Plasma metabolites in untrained men 3 hours after moderate-intensity cycling

Untrained men cycled for 90 minutes at about their first lactate threshold. Plasma taken 3 hours after the session is compared with plasma from the same men before exercise. During recovery from long exercise, adipose tissue keeps releasing fatty acids and the liver makes ketone bodies from them.

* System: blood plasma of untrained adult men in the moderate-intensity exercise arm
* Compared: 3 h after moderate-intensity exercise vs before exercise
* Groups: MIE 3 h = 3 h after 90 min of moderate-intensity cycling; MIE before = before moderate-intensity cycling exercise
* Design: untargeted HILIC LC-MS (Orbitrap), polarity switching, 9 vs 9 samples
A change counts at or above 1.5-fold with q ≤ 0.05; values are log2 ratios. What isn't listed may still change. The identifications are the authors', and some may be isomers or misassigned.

Of 252 compounds compared, 19 were higher and 6 lower in “MIE 3 h” than in “MIE before”.

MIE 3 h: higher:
molecule	log2 fold change
3-Hydroxybutyric acid	+3.1
FA 20:1	+2.9
FA 17:1	+2.8
Oleic acid	+2.8
FA 20:2	+2.5
Docosahexaenoic acid	+2.2
FA 17:0	+2.0
Myristic acid	+1.9
Arachidonic acid	+1.8
CAR 10:0	+1.5
CAR 8:0	+1.4
4-Hydroxybutyric acid	+1.3
CAR 2:0	+1.2
2-Oxobutyric acid	+1.2
CAR 6:0	+1.0
Decanoic acid	+0.9
6-Hydroxycaproic acid	+0.7
Arachidic acid	+0.6
16-Hydroxyhexadecanoic acid	+0.6

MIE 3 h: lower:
name	log2 fold change
Taurochenodeoxycholic acid	-2.1
Glycochenodeoxycholic acid	-2.1
Glycocholic acid	-1.9
2-Hydroxypyridine sulfate	-1.2
S-Methylmethionine	-1.0
Methionine sulfoxide	-0.6

Free fatty acids such as oleic acid and FA 20:1 rise several-fold, and 3-hydroxybutyrate rises about 8-fold, together with medium-chain acylcarnitines. Glycine- and taurine-conjugated bile acids fall about 4-fold. There was no resting control, so the growing time since the last meal likely contributes alongside exercise.